Title: Rattus norvegicus Klhl10, Kelch-like protein 10

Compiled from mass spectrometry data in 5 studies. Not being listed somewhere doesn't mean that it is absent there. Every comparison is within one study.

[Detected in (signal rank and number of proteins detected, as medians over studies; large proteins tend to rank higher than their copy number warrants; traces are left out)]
muscle — rank 610 of 1400 (1 study)
testis — rank 1700 of 4200 (2 studies, 1400 to 1900)
spermatids — rank 1800 of 4200 (1 study)
spermatocytes — rank 2000 of 4300 (1 study)
kidney — rank 1700 of 2700 (1 study)
brain — rank 1800 of 2800 (1 study)

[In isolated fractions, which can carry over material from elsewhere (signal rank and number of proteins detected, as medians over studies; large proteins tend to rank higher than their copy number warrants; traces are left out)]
spermatids, manchette — rank 470 of 1700 (1 study)

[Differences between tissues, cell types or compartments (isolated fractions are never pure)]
skeletal muscle vs liver, both fresh frozen — Rattus norvegicus — 4.5x higher (n=4)
testis vs kidney — Rattus norvegicus — quantified only in testis (n=4)